Title: Smurf2 (E3 ubiquitin-protein ligase SMURF2), Mus musculus

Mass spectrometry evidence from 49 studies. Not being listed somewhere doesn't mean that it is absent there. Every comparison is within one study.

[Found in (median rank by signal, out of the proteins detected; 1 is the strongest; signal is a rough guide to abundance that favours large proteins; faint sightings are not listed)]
• kidney glomerulus	#2100 of 8800 (1 study)
• pancreas	#2700 of 7900 (1 study)
• thymus	#3100 of 8000 (1 study)
• glomeruli	#3400 of 9700 (1 study)
• small intestine	#3200 of 6900 (1 study)
• testis	#3800 of 8400 (1 study)
• lung	#3600 of 6300 (3 studies, 1700 to 3700)
• NIH-3T3 cells	#3800 of 6800 (1 study)
• embryonic fibroblasts	#4400 of 8200 (5 studies, 3500 to 5200)
• pancreatic cancer cells	#4300 of 7100 (1 study)
• fibroblasts	#4600 of 7900 (1 study)
• cortical astrocytes	#4200 of 6500 (1 study)
• bEnd.3 cells	#3900 of 5600 (1 study)
• microglia	#4600 of 7400 (1 study)
• ML-1 cells	#4600 of 7100 (1 study)
• Hepa 1-6 cells	#4900 of 7800 (1 study)
• anterior presomitic mesoderm	#4800 of 7500 (1 study)
• subcutaneous adipose tissue	#5200 of 8700 (1 study)
• podocytes	#4800 of 7400 (1 study)
• liver	#4900 of 7600 (8 studies, middle half 3500 to 5300)
• spinal cord macrophages	#5200 of 8400 (1 study)
• visceral adipose tissue	#5300 of 8700 (1 study)
• striatum	#5400 of 8800 (1 study)
• somites	#5000 of 7500 (1 study)
• MIN6 cells	#5300 of 8300 (1 study)
• kidney	#5500 of 8700 (2 studies, 4500 to 6500)
• posterior presomitic mesoderm	#5100 of 7400 (1 study)
• thoracic aorta	#5400 of 7900 (1 study)
• hippocampus	#5700 of 8400 (1 study)
• cerebral cortex	#5900 of 8600 (1 study)
• brain	#6500 of 10000 (2 studies, 6100 to 6900)

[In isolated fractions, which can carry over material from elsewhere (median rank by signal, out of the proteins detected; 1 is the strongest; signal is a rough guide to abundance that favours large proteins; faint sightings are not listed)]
• brain endothelial cells, extracellular vesicles	#380 of 4900 (1 study)
• embryonic stem cells, chromatin	#700 of 7900 (1 study)
• dermal microvascular endothelial cells, extracellular vesicles	#950 of 3300 (1 study)

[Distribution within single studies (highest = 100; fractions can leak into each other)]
• fractions of 4T1 cells: small extracellular vesicles 100, blebbisomes 18, motile vesicles 16, large extracellular vesicles 8, down to 2800 g pellet 3

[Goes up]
• anti-CD40 + IL-4 (40 h) vs naive, in B cells purified from lymph nodes of adult C57BL/6 mice: 6.6× (n=3)
• FOXK1 overexpression vs empty vector, both activated with CD3/CD28 for 48 h, in primary CD4+ T cells from mice transduced with a Foxk1 vector vs primary CD4+ T cells from mice transduced with an empty vector: 1.8× (n=4)
• early diplotene vs late pachytene spermatocytes, in sorted male germ cells from mouse testis: 2.6× (n=3)

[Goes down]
• wild-type C. rodentium-attached cells (6 dpi) vs uninfected, in EpCAM+ colonic epithelial cells sorted from distal colon of C57BL/6 mice: 1.9× (n=3)
• CRM12 C. rodentium-attached cells (6 dpi) vs uninfected, in EpCAM+ colonic epithelial cells sorted from distal colon of C57BL/6 mice: 1.5× (n=3)

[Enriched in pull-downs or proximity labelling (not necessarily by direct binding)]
• PSD95 intrabody-TurboID vs control TurboID, wild-type mice, 1 month, in biotinylated proteins captured from hippocampal CA1 pyramidal neurons of mice: 3.9× (n=4)
• PSD95 intrabody-TurboID vs control TurboID, AppNL-G-F mice, 1 month, in biotinylated proteins captured from hippocampal CA1 pyramidal neurons of mice: 2.6× (n=4)
• PSD95 intrabody-TurboID vs control TurboID, wild-type mice, 6 months, in biotinylated proteins captured from hippocampal CA1 pyramidal neurons of mice: quantified only in WT 6m PSD95 (n=4)
• PSD95-TurboID in stratum oriens vs control TurboID, in biotinylated proteins captured from hippocampal CA1 of mice: 2.8× (n=4)
• PSD95-TurboID in stratum radiatum vs control TurboID, in biotinylated proteins captured from hippocampal CA1 of mice: 3.5× (n=4)

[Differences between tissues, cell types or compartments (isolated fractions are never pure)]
• MoVes vs small EVs, in extracellular vesicles from mouse 4T1 breast cancer cells: 5.3× lower (n=3)
• MoVes vs large EVs, in extracellular vesicles from mouse 4T1 breast cancer cells: 1.7× higher (n=3)
• lung vs liver, ZT7, in Mus musculus nuclear extract: 1.6× higher (n=3)
• lung vs liver, ZT10, in Mus musculus nuclear extract: 2.4× higher (n=3)